LOC100806710 (Uncharacterized protein), Glycine max

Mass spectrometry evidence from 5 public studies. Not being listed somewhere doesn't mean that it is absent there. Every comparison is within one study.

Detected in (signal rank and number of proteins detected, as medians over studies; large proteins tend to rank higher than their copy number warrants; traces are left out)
* radicle | rank 330 of 3100 (1 study)
* root | rank 610 of 5500 (1 study)
* seed | rank 980 of 3500 (1 study)
* alternative protein food | rank 2200 of 4300 (1 study)
* leaf | rank 4200 of 7200 (1 study)